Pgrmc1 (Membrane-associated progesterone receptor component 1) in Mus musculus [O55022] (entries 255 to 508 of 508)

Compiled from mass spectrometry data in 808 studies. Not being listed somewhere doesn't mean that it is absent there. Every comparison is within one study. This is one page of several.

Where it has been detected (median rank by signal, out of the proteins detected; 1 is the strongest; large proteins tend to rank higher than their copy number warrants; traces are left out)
kidney medullary cells | rank 1600 of 4200 (1 study)
heart | rank 1700 of 4500 (19 studies, middle half 1400 to 2000)
Hoxb8-FL cells | rank 1300 of 2600 (1 study)
bone marrow-derived dendritic cells | rank 1400 of 2900 (2 studies, 1200 to 1500)
immortalized bone marrow-derived macrophages | rank 1700 of 4300 (4 studies, 1500 to 3100)
subcutaneous adipose tissue | rank 2000 of 6200 (2 studies, 1100 to 2900)
B16 cells | rank 1900 of 5600 (1 study)
3T3-L1 adipocytes | rank 1400 of 3000 (1 study)
soleus muscle | rank 1700 of 4200 (3 studies, 620 to 2900)
right atrium | rank 2000 of 5500 (1 study)
MutuDC cells | rank 2200 of 6400 (1 study)
marginal zone B cells | rank 1900 of 4900 (1 study)
splenic marginal zone B cells | rank 1900 of 4900 (1 study)
left atrium | rank 2000 of 5500 (1 study)
colon (Mus musculus with Citrobacter rodentium) | rank 1900 of 4700 (1 study)
B16-F10 cells | rank 2400 of 7400 (1 study)
Hoxb8-derived neutrophils | rank 1700 of 3900 (1 study)
cardiomyocytes | rank 2200 of 5800 (2 studies, 1400 to 2900)
activated B cells | rank 2500 of 7800 (2 studies, 2200 to 2900)
saliva | rank 1500 of 2700 (1 study)
lens fiber cells | rank 1400 of 2300 (1 study)
naive CD4+ T cells | rank 1800 of 3800 (3 studies, 1600 to 2000)
MH22a cells | rank 2400 of 6300 (1 study)
ventral tegmental area | rank 1700 of 3200 (1 study)
MPC3 cells | rank 1600 of 2500 (1 study)
right ventricle | rank 2200 of 5000 (2 studies, 2100 to 2300)
peritoneal exudate cells | rank 2100 of 4700 (1 study)
left ventricle | rank 2200 of 4900 (3 studies, 1500 to 2300)
pre-B cells | rank 1700 of 3000 (2 studies, 1300 to 2100)
lineage-negative bone marrow cells | rank 2000 of 4000 (1 study)
late 2-cell embryo | rank 2300 of 5200 (2 studies, 1300 to 3200)
Th2 cells | rank 2700 of 7200 (2 studies, 1700 to 3700)
lymph node T cells | rank 2700 of 7000 (1 study)
liver endothelial cells | rank 2100 of 4100 (1 study)
lung neutrophils | rank 2100 of 4000 (2 studies, 1400 to 2800)
mIMCD-3 cells | rank 2400 of 5100 (2 studies, 2200 to 2600)
IMG microglial cells | rank 3000 of 7700 (2 studies, 2700 to 3200)
liver sinusoidal endothelial cells | rank 2700 of 6500 (1 study)
late 1-cell embryo | rank 2500 of 5200 (2 studies, 1400 to 3600)
heart left ventricle | rank 2300 of 4200 (3 studies, 1600 to 2700)
quadriceps muscle | rank 2400 of 4700 (2 studies, 1400 to 3500)
bone marrow pro/pre-B cells | rank 2300 of 4200 (1 study)
cortical GFP-negative cells | rank 2200 of 3900 (2 studies, 1800 to 2700)
peripheral nerve | rank 2000 of 2900 (1 study)
ML-1 cells | rank 3200 of 7000 (1 study)
induced regulatory T cells | rank 2400 of 3800 (1 study)
synovial fluid cells | rank 2200 of 3100 (1 study)
mammary xenograft tumor (Homo sapiens with Mus musculus) | rank 3500 of 8100 (1 study)
bone marrow monocytes | rank 2500 of 4100 (1 study)
Th17 cells | rank 2700 of 4600 (2 studies, 2100 to 3300)
spinal cord macrophages | rank 3600 of 8400 (1 study)
activated CD4+ T cells | rank 2900 of 4600 (2 studies, 2600 to 3200)
diaphragm | rank 3400 of 6100 (1 study)
spleen B cells | rank 3300 of 5900 (2 studies, 2300 to 4400)
NSC-34 cells | rank 3700 of 6300 (1 study)

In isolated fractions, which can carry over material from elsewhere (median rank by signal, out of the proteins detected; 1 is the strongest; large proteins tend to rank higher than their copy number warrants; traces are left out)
GT1-7 cells, light organelle pellet | rank 40 of 3500 (1 study)
dental epithelium, nucleus | rank 39 of 2000 (1 study)
hepatic stellate cells, membranes | rank 71 of 3900 (1 study)
liver, nuclear extract | rank 160 of 6500 (1 study)
GT1-7 cells, mitochondria | rank 120 of 3400 (1 study)
cortical neuron soma, soma | rank 160 of 5800 (1 study)
adipocytes, extracellular vesicles | rank 96 of 1800 (1 study)
liver, membranes | rank 140 of 3500 (1 study)
mesothelial cells, membranes | rank 190 of 6000 (1 study)
liver, post-nuclear supernatant | rank 150 of 3800 (1 study)
primary hepatocytes, insoluble fraction | rank 130 of 2200 (1 study)
cortical neuron neurites, neurites | rank 260 of 4500 (1 study)
liver, mitochondria | rank 170 of 1800 (8 studies, middle half 140 to 240)
brain, extracellular vesicles | rank 270 of 3700 (1 study)
liver, cytoplasm | rank 360 of 6600 (1 study)
lung, extracellular vesicles | rank 240 of 2600 (1 study)
small intestinal epithelial cells, membranes | rank 380 of 6400 (1 study)
bronchoalveolar lavage fluid, extracellular vesicles | rank 90 of 330 (1 study)
retina, membranes | rank 290 of 2600 (2 studies, 220 to 360)
liver, nucleus | rank 300 of 2800 (1 study)
hippocampus, P2 membrane fraction | rank 300 of 2900 (1 study)
embryonic fibroblasts, membranes | rank 350 of 3700 (1 study)
brown adipocytes, mitochondria | rank 330 of 3200 (1 study)
brain microvessels, microvascular fragments | rank 590 of 9100 (1 study)
primary hepatocytes, culture medium | rank 330 of 2900 (1 study)
placenta, extracellular vesicles | rank 230 of 1200 (1 study)
bone marrow, membranes | rank 610 of 8500 (1 study)
testis, 80S ribosomes | rank 250 of 1400 (1 study)
hippocampus, synaptosomes | rank 430 of 3900 (6 studies, 350 to 1000)
inferior colliculus, synaptosome-enriched P2 fraction | rank 480 of 4700 (1 study)
urinary bladder, integral membranes | rank 320 of 1800 (1 study)
intestinal organoids, mitochondria | rank 390 of 2700 (1 study)
neocortex, polysomes | rank 340 of 2000 (1 study)
striatum, synaptosomes | rank 710 of 7800 (1 study)
brain, membranes | rank 540 of 4000 (2 studies, 190 to 890)
brain, synaptoneurosomes | rank 570 of 4300 (1 study)
brain endothelial cells, extracellular vesicles | rank 620 of 4900 (1 study)
striatum, synaptic membranes | rank 450 of 2700 (2 studies, 420 to 490)
liver, extracellular matrix | rank 470 of 2800 (1 study)
intestine, integral membranes | rank 400 of 1900 (1 study)
gonadal white adipocytes, culture medium | rank 770 of 6900 (1 study)
cerebral cortex, synaptic membranes | rank 320 of 1100 (1 study)
cortical neurons, axons | rank 330 of 1100 (1 study)
hippocampus, autophagic vesicles | rank 420 of 1800 (1 study)
brain, nucleus | rank 560 of 3100 (1 study)
kidney, nuclear extract | rank 880 of 7200 (1 study)
cerebral cortex, synaptosomes | rank 860 of 6400 (2 studies, 680 to 1000)
cortical neurons, membranes | rank 480 of 1900 (1 study)
lung, integral membranes | rank 510 of 2200 (1 study)
brain, synaptosomes | rank 470 of 1800 (1 study)
striatum synaptosomes, synaptosomes | rank 560 of 2500 (1 study)
brain, pericentric heterochromatin | rank 600 of 2800 (1 study)
lung, nuclear extract | rank 960 of 7400 (1 study)
neocortex, 80S ribosomes | rank 540 of 2200 (1 study)
stem cells, chromatin | rank 760 of 4300 (1 study)
synaptosomes | rank 640 of 3000 (1 study)
brain, mitochondria | rank 570 of 2400 (3 studies, 540 to 670)
pancreas, soluble fraction | rank 760 of 4000 (1 study)
frontal cortex, synaptosomes | rank 660 of 3000 (1 study)
retina outer nuclear layer, outer nuclear layer | rank 700 of 3200 (1 study)
hippocampus, cytosol | rank 1100 of 7800 (1 study)
retina photoreceptor segments, photoreceptor segments | rank 690 of 3000 (1 study)
liver, pericentric heterochromatin | rank 580 of 2100 (1 study)
forebrain, integral membranes | rank 560 of 1900 (1 study)
brown adipose tissue, mitochondria | rank 840 of 4300 (1 study)
cerebral cortex, synaptoneurosomes | rank 970 of 5500 (2 studies, 370 to 1600)
cerebral cortex, cytosol | rank 1200 of 8200 (1 study)
bone marrow-derived macrophages, phagosomes | rank 630 of 2100 (1 study)
J774 macrophages, light membranes | rank 770 of 3100 (1 study)
iKras PDAC cells, OOPS organic phase | rank 780 of 2800 (1 study)
brain and spinal cord, myelin | rank 1100 of 4400 (1 study)
prefrontal cortex, synaptic membranes | rank 910 of 3100 (1 study)
pluripotent stem cells, chromatin | rank 1200 of 5600 (1 study)
embryonic stem cells, nucleus | rank 1500 of 6700 (1 study)
C2C12 cells, cytoplasm | rank 2000 of 6900 (1 study)

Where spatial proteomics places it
endoplasmic reticulum and golgi apparatus | E14TG2a cells
endoplasmic reticulum | cortical neurons

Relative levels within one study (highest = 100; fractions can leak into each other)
mesangial cells 100, podocytes 63, glomerular endothelial cells 38
liver 100, telencephalon 38, lung 36, kidney 34, down to spleen 18
lung 100, kidney 24, thymus 12, spleen 8
tendon 100, muscle-tendon junction 26, skeletal muscle 20
microglia 100, BV-2 cells 63, cultured microglia 34
liver 100, brain 25, kidney 19
liver 100, gonadal adipose tissue 32, subcutaneous white adipose tissue 30, lung 28, down to heart 2
fractions of neural stem cells: nucleus 100, whole 99, cytosol 27
fractions of 4T1 cells: blebbisomes 100, 2800 g pellet 91, motile vesicles 57, large extracellular vesicles 31, down to small extracellular vesicles 5

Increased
Myc knockout vs control, in splenic follicular B cells from mice, sorted and activated in culture with anti-IgM and IL-4 for 24 h: 2.1× (n=3)
Cmtr1 conditional knockout vs control, in naive CD4 T cells from mouse lymph nodes, FACS sorted and activated for 20 h on plate-bound anti-CD3 and anti-CD28: 1.3× (n=4)
PGN4.9 nanoadjuvant vs no nanoadjuvant, in IL-4-polarised macrophages, in bone marrow-derived macrophages from C57BL/6 mice differentiated in culture with M-CSF: 6× (n=3)
sorafenib vs DMSO, in C2C12 mouse myotubes: 1.6× (n=3)
CD3/CD28 activation for 24 h vs non-stimulated, empty vector, in primary CD4+ T cells from mice transduced with an empty vector: 1.6× (n=4)
CD3/CD28 activation for 48 h vs non-stimulated, empty vector, in primary CD4+ T cells from mice transduced with an empty vector: 2× (n=4)
Ant2 knockout vs wild type, in CD8 T cells from spleen of mice: quantified only in Ant2 knockout (n=5)
oxaliplatin (50 uM, 48 h) vs vehicle, in cultured dorsal root ganglion explants of adult wild-type mice: 1.6× (n=4)
CYLD-deficient vs wild-type, day 3 of reprogramming, in mouse embryonic fibroblasts and early iPSC colonies during reprogramming with Yamanaka factors: 2.5× (n=3)
CYLD-deficient vs wild-type, day 4 of reprogramming, in mouse embryonic fibroblasts and early iPSC colonies during reprogramming with Yamanaka factors: 2.8× (n=3)
48 h vs 0 h, in mouse embryonic stem cell-derived gastruloids: 2× (n=3)
72 h vs 0 h, in mouse embryonic stem cell-derived gastruloids: 1.5× (n=3)
96 h vs 0 h, in mouse embryonic stem cell-derived gastruloids: 1.6× (n=3)
120 h vs 0 h, in mouse embryonic stem cell-derived gastruloids: 1.7× (n=3)
Bud23 knockout (Mck-Cre) vs Cre-negative littermate control, in hearts of 26-day-old Bud23 fl/fl mice: 1.5× (n=3)
heterozygous Chchd10 mutant knock-in vs wild type, in heart tissue of mice: 1.4× (n=4)
AAV wild-type Rbm20 vs PBS, in wild-type mice, in hearts of mice: 1.3× (n=4)
Rbm20-R636Q homozygous (DCM) vs wild type, both given PBS, in hearts of mice: 1.4× (n=4)
Rbm20 R636Q knock-in vs wild type, in NP-40 soluble fraction of left ventricles of 14-17 week old mice: 1.3× (n=6)
6-AN/Cys@ZIF-8 (24 h) vs untreated, in mouse Hepa1-6 hepatoma cells: 1.5× (n=4)
hypoxia (10% O2) 48 h vs normoxia, in mouse HL-1 cardiomyocyte cells: 2.1× (n=3)
differentiated enterocyte-like state (Wnt inhibition with IWP-2) vs crypt-like state (Wnt stimulation with CHIR99021), in mini-gut organoids grown from mouse Lgr5+ intestinal stem cells in Matrigel: 2× (n=3)
differentiated (Wnt inhibition, IWP-2) vs crypt-like (Wnt stimulation, CHIR99021), in mini-gut organoids grown in Matrigel from mouse Lgr5+ intestinal stem cells: 2× (n=3)
hepatocyte-specific HyD-LIR-Venus expression (Alb-Cre) vs HyD-LIR flox/flox control without Cre, in livers of 5-week-old HyD-LIR flox/flox mice: 3.7×
NPLC0393 vs no NPLC0393, both with CCl4, in liver of male C57BL/6 mice: 1.3× (n=3)
4 weeks vs 1 week of age, in liver of C57BL/6J mice: 1.6× (n=10)
hepatocyte-specific Atg7 knockout vs control, in cytoplasmic fraction of livers from 3-month-old C57BL/6 mice: 3.7×
hepatocyte Atg7 knockout with p62 S351A vs control, in cytoplasmic fraction of livers from 3-month-old C57BL/6 mice: 2.8×
hepatocyte Atg7 knockout with p62 T352A vs control, in cytoplasmic fraction of livers from 3-month-old C57BL/6 mice: 1.6×
IL-4 vs untreated, in cultured primary mouse mast cells: 2.4× (n=4)
IgE and IL-4 vs untreated, in cultured primary mouse mast cells: 2.6× (n=4)
IgE and IL-33 vs untreated, in cultured primary mouse mast cells: 1.6× (n=4)
IL-4 and IL-33 vs untreated, in cultured primary mouse mast cells: 3.2× (n=4)
IgE, IL-4 and IL-33 vs untreated, in cultured primary mouse mast cells: 2.7× (n=4)
tirapazamine-resistant subline (kept in 5 µM tirapazamine) vs parental line, in mouse MH22a hepatoma cells: 1.6× (n=3)
E15.5 vs E14, in neocortex lysate of CD-1 mice: 1.9× (n=3)
beta-cell Vps41 knockout vs floxed control, in pancreatic islets of female mice: 1.6× (n=3)
beta-cell Atg7 knockout vs littermate control, in islets of Langerhans from young adult mice: 1.8× (n=3)
Pkp2 conditional knockout vs control, in right ventricle of mice: 1.4× (n=5)
round spermatids vs late diplotene spermatocytes, in sorted male germ cells from mouse testis: 1.7× (n=3)
zygotene vs leptotene spermatocytes, in sorted male germ cells from mouse testis: 2.2× (n=3)
R6/2 vs non-carrier, both with astrocyte-targeted ZFP, in striatum of mice: 1.5× (n=3)
NHWD870 (4 mg/kg, 3 weeks) vs untreated, in testis of six-week-old male C57 mice: 1.6× (n=3)

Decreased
trametinib plus nintedanib (3 days) vs untreated, in secreted proteins in concentrated culture supernatant of mouse 9091 pancreatic cancer cells: 1.6× (n=3)
obese vs lean mice, SEC-isolated AdEVs, in adipocyte-derived extracellular vesicles from epididymal white adipose tissue of male C57BL/6J mice, isolated by size-exclusion chromatography: 1.6× (n=4)
angiotensin II infusion vs saline, in aorta segments of adult male Apoe-/- mice: 2× (n=48)
angiotensin II infusion vs saline, in aorta segments of adult male Ldlr-/- mice: 1.6× (n=48)
LPS + IL-4 stimulation vs naive, in primary B cells from mouse lymph nodes, activated in culture: 1.9× (n=3)
TLR9 ligand added vs none, in wild-type B cells stimulated with anti-IgM and anti-CD40, in splenic CD23+ B cells from mice, purified and stimulated in vitro: 1.6× (n=4)
TLR9 ligand added vs none, in Rock1 knockout B cells stimulated with anti-IgM and anti-CD40, in splenic CD23+ B cells from mice, purified and stimulated in vitro: 1.7× (n=4)
FOXO inhibitor vs none, both with L-carnitine under mTOR inhibitor for 5 days, in single pre-implantation mouse embryos: 1.6× (n=5)
12 weeks high-fat diet vs chow diet, in wild type, in brown adipose tissue of mice: 1.9× (n=4)
DSS colitis day 80 vs healthy, in decellularized extracellular matrix of colon from mice: 5.4× (n=5)
day 3 vs day 0 of reprogramming, wild-type, in mouse embryonic fibroblasts and early iPSC colonies during reprogramming with Yamanaka factors: 3.4× (n=3)
XO vs XX wild type, in female 1.8 XX mouse embryonic stem cells: 2.2× (n=6)
day 4 neutrophils vs day 0 progenitors, control cells, in neutrophils differentiated from mouse Hoxb8 cells for 4 days vs mouse Hoxb8 cell-derived progenitors, before differentiation: 1.6× (n=3)
Pam3CSK4 priming then transfected Kdo2-lipid A vs untreated, in immortalized bone-marrow-derived macrophages from mice: quantified only in Untreated (n=3)
Slc6a6 (TauT) knockout vs wild type, in Lin-negative leukemia stem cells sorted from spleens of leukemic mice: 1.5× (n=5)
Apc/Smad4 intestinal cancer cachexia vs wild-type littermates, females, in liver of C57BL/6N-background mice: 1.6× (n=2)
Apc/Smad4 intestinal cancer cachexia vs wild-type littermates, males, in liver of C57BL/6N-background mice: 1.4× (n=2)
SEKI melanoma xenograft cachexia vs tumour-free controls, females, in liver of BALB/c nude mice: 1.5× (n=2)
SEKI melanoma xenograft cachexia vs tumour-free controls, males, in liver of BALB/c nude mice: 1.4× (n=2)
CCl4 vs olive oil control, in liver of male C57BL/6 mice: 1.3× (n=3)
MYC-driven hepatocellular carcinoma (MYC on) vs normal liver (MYC off), in liver of LAP-tTA/tetO-MYC mice: 11× (n=9)
liver-specific Lonp1 knockout vs wild type, in liver of mice: 2.4× (n=3)
p62 T352A knock-in vs p62 wild type, both with hepatocyte Atg7 knockout, in cytoplasmic fraction of livers from 3-month-old C57BL/6 mice: 2.2×
long-acting glucagon analogue vs vehicle, chow diet, in liver of mice: 1.9× (n=4)
bleomycin-induced fibrosis at day 28 vs healthy day 0, in lung tissue of mice: 1.6× (n=4)
bleomycin vs saline, in Vcan heterozygous mice, in lung tissue of mice: 1.7× (n=3)
bleomycin (21 days) vs PBS, in wild type, in lung of adult C57BL/6J mice: 1.4× (n=3)
Ndufs4 knockout vs non-targeting control, in allograft tumors of mouse melanoma cells grown in C57BL/6 mice: 1.6× (n=4)
24 h 2D culture of primary hepatocytes vs whole liver, in primary hepatocytes isolated from liver of adult male C57BL/6NTac mice and 2D-cultured vs liver of adult male C57BL/6NTac mice: 2× (n=8)
fluvastatin pre-treatment vs none, both LPS + IL-4 in normal medium, in splenic B cells from adult C57BL/6J mice: 1.6× (n=4)
human aromatase overexpression (AROM+) vs wild type, in testis of 11-month-old male mice: 1.8× (n=3)

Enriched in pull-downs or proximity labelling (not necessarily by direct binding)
EU-labelled vs no-EU control, 2 h of NANOG degradation, in EU-RNA click-chemistry pull-downs from mouse embryonic stem cells: 2.7× (n=3)
photocatalyst CAT-S labeling vs no-catalyst control, in streptavidin pull-downs of mitochondrial proximity-labeled proteins from dissociated kidney cells of healthy C57BL/6 mice: 2.3× (n=3)
Pdzd8-3xHA knock-in pull-down vs wild-type (untagged) pull-down, in anti-HA pull-downs from neocortex of postnatal day 10 mice: 16× (n=3)
B2 SINE 5' fragment RNA pull-down vs biotin-only pull-down, in sciatic nerve axoplasm of mice, pulled down with biotinylated RNA: 4.9× (n=3)
B2 SINE 3' fragment RNA pull-down vs biotin-only pull-down, in sciatic nerve axoplasm of mice, pulled down with biotinylated RNA: 4.7× (n=3)

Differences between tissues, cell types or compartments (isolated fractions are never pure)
MoVes vs small EVs, in extracellular vesicles from mouse 4T1 breast cancer cells: 11× higher (n=3)
MoVes vs large EVs, in extracellular vesicles from mouse 4T1 breast cancer cells: 1.5× higher (n=3)
isolated brain endothelial cells vs full brain tissue, in Mus musculus: 1.7× higher (n=4)
cerebellum vs frontal cortex, in Mus musculus: 1.6× lower (n=8)
GFP-positive interneurons vs GFP-negative cells, both sham, in Mus musculus: 2.5× higher (n=6)
dorsal spinal cord vs dorsal root ganglia, in Mus musculus: 1.7× lower (n=6)
kidney vs brain, in Mus musculus: 1.3× lower (n=2)
kidney vs liver, ZT4, in Mus musculus nuclear extract: 6.7× lower (n=3)
kidney vs liver, ZT7, in Mus musculus nuclear extract: 4.5× lower (n=3)
kidney vs liver, ZT10, in Mus musculus nuclear extract: 7.7× lower (n=3)
Lgr5-high cells vs Lgr5-low cells, in Mus musculus: 1.6× lower (n=12)
lobule layer 8 vs lobule layer 1, in hepatocytes sorted by CD73 and E-cadherin from mouse liver: 1.6× lower (n=5)
liver vs kidney, in Mus musculus: 2.9× higher (n=4)
liver vs brain, in Mus musculus: 4× higher (n=2)
lung vs kidney, in Mus musculus: 3.6× higher (n=3)
lung vs liver, in Mus musculus membranes: 1.9× lower (n=3)
lung vs liver, ZT7, in Mus musculus nuclear extract: 2.3× lower (n=3)
lung vs liver, ZT10, in Mus musculus nuclear extract: 5.8× lower (n=3)
mesangial cells vs endothelial cells, in Mus musculus: 2.5× higher (n=5)
nucleus vs cytosol, in mouse neural stem cells: 3.6× higher (n=4)
sorted mast cells vs total peritoneal exudate cells, in Mus musculus: 11× higher (n=6)
podocytes vs endothelial cells, in Mus musculus: 1.7× higher (n=5)
epithelial cell-enriched fraction vs whole jejunum tissue, in Mus musculus: 2.1× higher (n=9)
exosomes vs parental cell lysate, in Mus musculus T-cell blasts: 6.1× higher (n=3)
telencephalon vs cerebellum, in Mus musculus: 2× higher (n=4)
tendon vs central muscle, in soleus muscle of mice, dissected into parts: 5× higher (n=4)
tendon vs muscle-tendon junction, in soleus muscle of mice, dissected into parts: 3.5× higher (n=4)

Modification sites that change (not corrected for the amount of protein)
S54 phosphorylation (O55022): chronic insulin vs untreated, both insulin-stimulated, in mouse 3T3-L1 adipocytes differentiated in culture: 2.5× higher (n=4)
S54 phosphorylation (O55022): dexamethasone vs untreated, both insulin-stimulated, in mouse 3T3-L1 adipocytes differentiated in culture: 1.6× higher (n=4)
S54 phosphorylation (O55022): dexamethasone vs untreated, both unstimulated, in mouse 3T3-L1 adipocytes differentiated in culture: 1.7× higher (n=4)
T74 phosphorylation (O55022): dexamethasone vs untreated, both insulin-stimulated, in mouse 3T3-L1 adipocytes differentiated in culture: 14× higher (n=4)
T74 phosphorylation (O55022): antimycin A vs untreated, both insulin-stimulated, in mouse 3T3-L1 adipocytes differentiated in culture: 67× higher (n=4)
T74 phosphorylation (O55022): long-acting glucagon analogue vs vehicle, chow diet, in liver of mice: 2.2× lower (n=4)
Y180 phosphorylation (O55022): chronic insulin vs untreated, both insulin-stimulated, in mouse 3T3-L1 adipocytes differentiated in culture: 1.6× higher (n=4)